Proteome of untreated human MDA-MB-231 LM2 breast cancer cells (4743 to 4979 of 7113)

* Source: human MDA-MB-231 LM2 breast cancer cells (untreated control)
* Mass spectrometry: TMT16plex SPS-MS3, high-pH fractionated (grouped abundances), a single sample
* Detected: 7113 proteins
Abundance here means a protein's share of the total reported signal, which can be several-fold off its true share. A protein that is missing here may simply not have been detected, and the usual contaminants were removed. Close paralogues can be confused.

gene,accession,protein name,amount (ppm)
MBIP,S4R3P6,MAP3K12-binding inhibitory protein 1,37
CLSTN1,B4E3Q1,"cDNA FLJ61580, highly similar to Calsyntenin-1",37
PRCC,A0A0S2Z456,Papillary renal cell carcinoma isoform 1,37
PCLAF,Q15004,PCNA-associated factor,37
C4B,F5GXS0,Complement C4-B,37
SYS1,Q8N2H4,Protein SYS1 homolog,37
WDR59,Q6PJI9,GATOR2 complex protein WDR59,37
ANAPC4,Q9UJX5,Anaphase-promoting complex subunit 4,37
RRAGB,Q5VZM2,Ras-related GTP-binding protein B,37
GIGYF1,O75420,GRB10-interacting GYF protein 1,37
UTP23,Q9BRU9,rRNA-processing protein UTP23 homolog,37
MRPL38,Q96DV4,Large ribosomal subunit protein mL38,37
PLAT,P00750,Tissue-type plasminogen activator,37
UBL5,A0A024R7B0,Testicular tissue protein Li 217,37
NDUFS6,O75380,"NADH dehydrogenase [ubiquinone] iron-sulfur protein 6, mitochondrial",37
METTL7A,F8VQX6,Methyltransferase-like protein 7A,37
GDPGP1,A0A024RC68,"HCG1991723, isoform CRA_a",37
CAPN5,Q6ZRM8,"cDNA FLJ46245 fis, clone TESTI4020596, highly similar to Homo sapiens calpain 5 (CAPN5)",37
SULT1A4,P0DMN0,Sulfotransferase 1A4,37
PEDS1-UBE2V1,I3L0A0,HCG2044781,37
WRN,Q14191,Bifunctional 3'-5' exonuclease/ATP-dependent helicase WRN,37
PRDM10,A0A2Z2E6H7,PR domain containing 10 isoform 2,37
NR1H2,F1D8P7,Liver X nuclear receptor beta,37
TIFA,Q96CG3,TRAF-interacting protein with FHA domain-containing protein A,37
MORC4,Q8TE76,MORC family CW-type zinc finger protein 4,37
SNX11,Q9Y5W9,Sorting nexin-11,37
ZBTB14,B2R850,"cDNA, FLJ93740, highly similar to Homo sapiens zinc finger protein 161 homolog (mouse) (ZFP161), mRNA",37
HMGA2,P52926,High mobility group protein HMGI-C,37
BCL7B,F2Z3H6,B-cell CLL/lymphoma 7 protein family member B,37
TRMT61A,Q96FX7,tRNA (adenine(58)-N(1))-methyltransferase catalytic subunit TRMT61A,37
PAK1,B3KNX7,Non-specific serine/threonine protein kinase,37
SMNDC1,O75940,Survival of motor neuron-related-splicing factor 30,37
NKAP,Q8N5F7,NF-kappa-B-activating protein,37
TRIM4,Q9C037,E3 ubiquitin-protein ligase TRIM4,36
SH3BP2,P78314,SH3 domain-binding protein 2,36
MIER2,Q8N344,Mesoderm induction early response protein 2,36
GOLGA7,Q7Z5G4,Golgin subfamily A member 7,36
ACAA2,P42765,"3-ketoacyl-CoA thiolase, mitochondrial",36
LZTS2,Q9BRK4,Leucine zipper putative tumor suppressor 2,36
SLC25A17,O43808,Peroxisomal membrane protein PMP34,36
PIAS4,B3KMR4,"cDNA FLJ12419 fis, clone MAMMA1003047, highly similar to Protein inhibitor of activated STAT protein 4",36
BUB1,O43683,Mitotic checkpoint serine/threonine-protein kinase BUB1,36
C1orf198,A0A024R3S1,"Chromosome 1 open reading frame 198, isoform CRA_a",36
MIER3,Q7Z3K6,Mesoderm induction early response protein 3,36
F11R,Q9Y624,Junctional adhesion molecule A,36
DTX2,Q86UW9,Probable E3 ubiquitin-protein ligase DTX2,36
TYSND1,Q2T9J0,Peroxisomal leader peptide-processing protease,36
TTC28,Q96AY4,Tetratricopeptide repeat protein 28,36
TTC9C,Q8N5M4,Tetratricopeptide repeat protein 9C,36
COL12A1,Q99715,Collagen alpha-1(XII) chain,36
RAB11A,A0A024R5Z8,"RAB11A, member RAS oncogene family, isoform CRA_a",36
ANKRD52,B3KWN0,"cDNA FLJ43389 fis, clone OCBBF2007068, highly similar to Ankyrin repeat domain-containing protein 52",36
TANGO6,Q9C0B7,Transport and Golgi organization protein 6 homolog,36
RAB33B,Q9H082,Ras-related protein Rab-33B,36
CENPI,B4DZL4,"cDNA FLJ60999, highly similar to Centromere protein I",36
SLC25A20,B4DWZ5,"cDNA FLJ53016, highly similar to Mitochondrial carnitine/acylcarnitine carrier protein",36
AKAP1,A0A140VK05,Testicular secretory protein Li 5,36
KMT2B,Q9UMN6,Histone-lysine N-methyltransferase 2B,36
CCDC58,C9JQ41,Coiled-coil domain-containing protein 58,36
DCAF6,Q58WW2,DDB1- and CUL4-associated factor 6,36
RCL1,Q9Y2P8,RNA 3'-terminal phosphate cyclase-like protein,36
CFAP20,Q9Y6A4,Cilia- and flagella-associated protein 20,36
WIPI2,Q9Y4P8,WD repeat domain phosphoinositide-interacting protein 2,36
RAB27B,O00194,Ras-related protein Rab-27B,36
IFRD1,O00458,Interferon-related developmental regulator 1,36
EARS2,Q5JPH6,"Nondiscriminating glutamyl-tRNA synthetase EARS2, mitochondrial",36
ADCY6,O43306,Adenylate cyclase type 6,36
HCCS,A0A024RBY9,Cytochrome c heme lyase,36
GPATCH2,Q9NW75,G patch domain-containing protein 2,36
MCRIP1,I3L2L5,Mapk-regulated corepressor-interacting protein 1,36
TRAPPC10,P48553,Trafficking protein particle complex subunit 10,36
TRAPPC2L,H3BP13,Trafficking protein particle complex subunit 2-like protein,36
SDC4-ROS1_S4,M1VE83,Tyrosine-protein kinase receptor,36
PSMC3IP,A0A024R1U1,"PSMC3 interacting protein, isoform CRA_a",36
GTF2A1,P52655,Transcription initiation factor IIA subunit 1,36
HMGN5,P82970,High mobility group nucleosome-binding domain-containing protein 5,36
CNTRL,Q7Z7A1,Centriolin,36
DDX52,Q9Y2R4,Probable ATP-dependent RNA helicase DDX52,36
GCC1,A4D0Z4,GRIP and coiled-coil domain containing 1,36
SGCE,A0A2R8Y504,Epsilon-sarcoglycan,36
NARF,Q9UHQ1,Nuclear prelamin A recognition factor,36
A0A384NPL4,A0A384NPL4,Epididymis secretory sperm binding protein,35
ASF1A,Q9Y294,Histone chaperone ASF1A,35
C1orf50,Q9BV19,Uncharacterized protein C1orf50,35
ICMT,O60725,Protein-S-isoprenylcysteine O-methyltransferase,35
CDS2,B3KNK4,Phosphatidate cytidylyltransferase,35
ELP5,Q8TE02,Elongator complex protein 5,35
TUBGCP5,Q96RT8,Gamma-tubulin complex component 5,35
TWSG1,Q9GZX9,Twisted gastrulation protein homolog 1,35
NDUFB10,A8K761,"NADH dehydrogenase (Ubiquinone) 1 beta subcomplex, 10, 22kDa, isoform CRA_b",35
CCNDBP1,O95273,Cyclin-D1-binding protein 1,35
TAX1BP3,O14907,Tax1-binding protein 3,35
FBXO30,Q8TB52,F-box only protein 30,35
PPP1R37,O75864,Protein phosphatase 1 regulatory subunit 37,35
NAXD,Q8IW45,ATP-dependent (S)-NAD(P)H-hydrate dehydratase,35
PFN2,B4DNH1,Profilin,35
E2F3,O00716,Transcription factor E2F3,35
CYBC1,Q9BQA9,Cytochrome b-245 chaperone 1,35
ARSB,A0A024RAJ9,"Arylsulfatase B, isoform CRA_a",35
DHX32,Q7L7V1,Putative pre-mRNA-splicing factor ATP-dependent RNA helicase DHX32,35
HSPA2,P54652,Heat shock-related 70 kDa protein 2,35
SSU72,Q9NP77,RNA polymerase II subunit A C-terminal domain phosphatase SSU72,35
SH3RF1,Q7Z6J0,E3 ubiquitin-protein ligase SH3RF1,35
B8XCX8,B8XCX8,EPC1/ASXL2b fusion protein,35
CTNNAL1,B3KMX6,"cDNA FLJ12864 fis, clone NT2RP2003604, highly similar to Alpha-catulin",35
NAA16,Q6N069,"N-alpha-acetyltransferase 16, NatA auxiliary subunit",35
ARPP19,H3BQ52,cAMP-regulated phosphoprotein 19,35
WWC2,Q6AWC2,Protein WWC2,35
POT1,Q9NUX5,Protection of telomeres protein 1,35
TSTD2,Q5T7W7,Thiosulfate sulfurtransferase/rhodanese-like domain-containing protein 2,35
TUBA4A,P68366,Tubulin alpha-4A chain,35
VCAM1,P19320,Vascular cell adhesion protein 1,35
CARHSP1,Q9Y2V2,Calcium-regulated heat-stable protein 1,35
RPP25,Q9BUL9,Ribonuclease P protein subunit p25,35
CCBL1,A8K563,"Cysteine conjugate-beta lyase cytoplasmic (Glutamine transaminase K, kyneurenine aminotransferase), isoform CRA_a",35
CCDC51,Q96ER9,Mitochondrial potassium channel,35
ING5,A0A1B0GW41,Inhibitor of growth protein 5,35
BUD13,Q9BRD0,BUD13 homolog,35
KCTD3,Q9Y597,BTB/POZ domain-containing protein KCTD3,35
VPS37A,Q8NEZ2,Vacuolar protein sorting-associated protein 37A,35
SNRPB2,P08579,U2 small nuclear ribonucleoprotein B'',35
FBXL12,Q9NXK8,F-box/LRR-repeat protein 12,35
COPRS,Q9NQ92,Coordinator of PRMT5 and differentiation stimulator,35
SEC61B,P60468,Protein transport protein Sec61 subunit beta,35
TTPAL,Q9BTX7,Alpha-tocopherol transfer protein-like,35
GSPT2,Q8IYD1,Eukaryotic peptide chain release factor GTP-binding subunit ERF3B,35
CAV2,E9PCT3,Caveolin,34
HIP1,O00291,Huntingtin-interacting protein 1,34
CORO2B,Q9UQ03,Coronin-2B,34
DDHD1,Q8NEL9,Phospholipase DDHD1,34
SSH3,A0A024R5J4,"Slingshot homolog 3 (Drosophila), isoform CRA_f",34
PCBD2,Q9H0N5,Pterin-4-alpha-carbinolamine dehydratase 2,34
PRKRIR,A0A140VJQ7,Testicular tissue protein Li 133,34
NAGA,P17050,Alpha-N-acetylgalactosaminidase,34
MTHFS,A0A0U1RQM3,5-formyltetrahydrofolate cyclo-ligase,34
TIMP3,P35625,Metalloproteinase inhibitor 3,34
MAPK3,P27361,Mitogen-activated protein kinase 3,34
SEPT9,A0A024R8V0,"Septin 9, isoform CRA_a",34
NDUFC2,O95298,NADH dehydrogenase [ubiquinone] 1 subunit C2,34
UBE2J1,Q9Y385,Ubiquitin-conjugating enzyme E2 J1,34
KIF2B,B4DY48,Kinesin-like protein,34
VTI1A,Q96AJ9,Vesicle transport through interaction with t-SNAREs homolog 1A,34
ZNF714,A0A087WU35,Zinc finger protein 714,34
CLN3,A0A0D9SFH9,Battenin,34
BSDC1,Q9NW68,BSD domain-containing protein 1,34
ROBO1,A0A087WTM1,Roundabout homolog 1,34
WDTC1,Q8N5D0,WD and tetratricopeptide repeats protein 1,34
RABEPK,A0A024R8A0,Rab9 effector protein with kelch motifs isoform 1,34
TSR3,Q9UJK0,18S rRNA aminocarboxypropyltransferase,34
PDXP,A0A024R1I3,"Pyridoxal (Pyridoxine, vitamin B6) phosphatase, isoform CRA_a",34
SPIRE1,Q08AE8,Protein spire homolog 1,34
CLMN,Q96JQ2,Calmin,34
SIX4,Q9UIU6,Homeobox protein SIX4,34
GTPBP2,A0A024RD30,"GTP binding protein 2, isoform CRA_a",34
A0A384NKJ3,A0A384NKJ3,Epididymis secretory sperm binding protein,34
IFT172,Q9UG01,Intraflagellar transport protein 172 homolog,34
SRSF4,A8K644,"Splicing factor, arginine/serine-rich 4, isoform CRA_b",34
GGA2,Q9UJY4,ADP-ribosylation factor-binding protein GGA2,34
CCNL1,Q9UK58,Cyclin-L1,34
PNO1,B2R823,"cDNA, FLJ93703, highly similar to Homo sapiens putatative 28 kDa protein (LOC56902), mRNA",34
CSF2RA,P15509,Granulocyte-macrophage colony-stimulating factor receptor subunit alpha,34
UBTD1,Q9HAC8,Ubiquitin domain-containing protein 1,34
RPS28,P62857,Small ribosomal subunit protein eS28,34
BRMS1,H0YCF7,Breast cancer metastasis-suppressor 1,34
SOS1,Q07889,Son of sevenless homolog 1,34
PTPRK,Q15262,Receptor-type tyrosine-protein phosphatase kappa,34
LIN37,Q96GY3,Protein lin-37 homolog,34
MLF1IP,A8K8D2,"cDNA FLJ77371, highly similar to Homo sapiens MLF1 interacting protein (MLF1IP), mRNA",34
LAMTOR3,Q9UHA4,Ragulator complex protein LAMTOR3,34
PCGF5,Q86SE9,Polycomb group RING finger protein 5,34
ZFAND5,A0A024R219,"Zinc finger, A20 domain containing 2, isoform CRA_a",34
NCALD,P61601,Neurocalcin-delta,34
DENND5B,G3V1S3,DENN domain-containing protein 5B,34
CPNE2,Q96FN4,Copine-2,34
ZNF414,Q96IQ9,Zinc finger protein 414,34
BRI3BP,Q8WY22,BRI3-binding protein,34
PLEKHO2,Q8TD55,Pleckstrin homology domain-containing family O member 2,33
MTBP,Q96DY7,Mdm2-binding protein,33
GTF2H3,Q13889,General transcription factor IIH subunit 3,33
TEX2,A0A087WVA8,Testis-expressed protein 2,33
HAUS5,O94927,HAUS augmin-like complex subunit 5,33
ERAL1,O75616,"GTPase Era, mitochondrial",33
LOC402478,A0A090N8G7,Similar to RP9 protein,33
BTF3L4,Q96K17,Transcription factor BTF3 homolog 4,33
UBN1,Q9NPG3,Ubinuclein-1,33
SNAP47,A0A0K0K1I8,Epididymis secretory protein Li 290,33
CHMP3,Q9Y3E7,Charged multivesicular body protein 3,33
TIMM10,P62072,Mitochondrial import inner membrane translocase subunit Tim10,33
RDH13,Q8NBN7,Retinol dehydrogenase 13,33
HLA-E,P13747,"HLA class I histocompatibility antigen, alpha chain E",33
FPGS,Q05932,"Folylpolyglutamate synthase, mitochondrial",33
APOL2,A0A024R1M8,"Apolipoprotein L, 2, isoform CRA_a",33
CORO2A,Q92828,Coronin-2A,33
MAP3K7,Q5U0D0,Mitogen-activated protein kinase kinase kinase 7,33
DESI2,A0A024R5P6,"Chromosome 1 open reading frame 121, isoform CRA_b",33
FYN,P06241,Tyrosine-protein kinase Fyn,33
TRAFD1,O14545,TRAF-type zinc finger domain-containing protein 1,33
CBX4,A0A0S2Z5B2,"Chromobox homolog 4 (Pc class homolog, Drosophila), isoform CRA_a",33
LOC101060567,A0A024R4E7,"Peroxisomal biogenesis factor 11B, isoform CRA_a",33
RAD51AP1,Q96B01,RAD51-associated protein 1,33
CHEK2,O96017,Serine/threonine-protein kinase Chk2,33
ANKRD54,Q6NXT1,Ankyrin repeat domain-containing protein 54,33
GNAO1,A0A142CHG9,GO2-q chimeric G-protein,33
UXT,Q9UBK9,Protein UXT,33
HPS5,Q9UPZ3,BLOC-2 complex member HPS5,33
TSPO,P30536,Translocator protein,33
TUBB3,Q13509,Tubulin beta-3 chain,33
SENP1,Q9P0U3,Sentrin-specific protease 1,33
NUDT4,Q9NZJ9,Diphosphoinositol polyphosphate phosphohydrolase 2,33
GALNS,P34059,N-acetylgalactosamine-6-sulfatase,33
MRPL27,D6RAN8,"39S ribosomal protein L27, mitochondrial",33
CEP112,A2RRR7,CCDC46 protein,33
OAS3,A0A024RBQ5,"2'-5'-oligoadenylate synthetase 3, 100kDa, isoform CRA_a",33
CLEC16A,Q2KHT3,Protein CLEC16A,33
KIAA0586,Q9BVV6,Protein TALPID3,33
COA6,Q5JTJ3,Cytochrome c oxidase assembly factor 6 homolog,33
UQCR10,Q9UDW1,Cytochrome b-c1 complex subunit 9,33
CTSZ,Q5U000,Cathepsin Z,33
MED29,B4DUA7,Intersex-like (Drosophila),33
PSMF1,Q92530,Proteasome inhibitor PI31 subunit,33
USP36,Q9P275,Ubiquitin carboxyl-terminal hydrolase 36,33
KLF4,O43474,Krueppel-like factor 4,33
MYADM,C9JJV6,Myeloid-associated differentiation marker,33
GAS2L1,Q99501,GAS2-like protein 1,33
LTBP1,C9JD84,Latent-transforming growth factor beta-binding protein 1,33
CCDC53,F5GZ97,WASH complex subunit 3,32
CNOT8,B7Z5Z0,"cDNA FLJ52273, highly similar to CCR4-NOT transcription complex subunit 8",32
TMUB1,Q9BVT8,Transmembrane and ubiquitin-like domain-containing protein 1,32
PHF19,A0A087X169,PHD finger protein 19,32
NOL3,H3BUN4,Nucleolar protein 3,32
MAX,Q8TAX8,MYC associated factor X,32
CHPF2,Q9P2E5,Chondroitin sulfate glucuronyltransferase,32
CRELD2,Q6UXH1,Protein disulfide isomerase CRELD2,32
RAP1GAP2,Q684P5,Rap1 GTPase-activating protein 2,32
ALDH4A1,P30038,"Delta-1-pyrroline-5-carboxylate dehydrogenase, mitochondrial",32
STX1A,A0A0C4DFZ1,Syntaxin-1A,32
COII,Q4GCC3,Cytochrome c oxidase subunit 2,32